**Rattus norvegicus HIG1 domain family member 1A, mitochondrial (Higd1a)**

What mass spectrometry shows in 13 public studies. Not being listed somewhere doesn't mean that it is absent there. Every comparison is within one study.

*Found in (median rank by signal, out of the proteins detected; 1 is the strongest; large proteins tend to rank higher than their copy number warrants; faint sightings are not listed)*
- cerebral cortex	no. 440 of 3900 (1 study)
- cardiomyocytes	no. 1300 of 4000 (1 study)
- RCS cells	no. 1600 of 3400 (1 study)
- heart	no. 1300 of 2000 (6 studies, 510 to 2400)
- primary hepatocytes	no. 1400 of 2200 (1 study)
- spinal cord	no. 2200 of 5500 (2 studies, 1400 to 3000)

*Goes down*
- angiotumoroids of primary rat breast tumor cells co-cultured with adipose-derived microvascular fragments in low-attachment culture vs spheroids of rat adipose-derived microvascular fragments grown in low-attachment culture; angiotumoroid (tumor cells plus microvascular fragments) vs microvascular fragment spheroid: 1.6-fold (n=4)
- rat RCS chondrosarcoma cells; Torin1 vs untreated, wild type: 1.8-fold (n=4)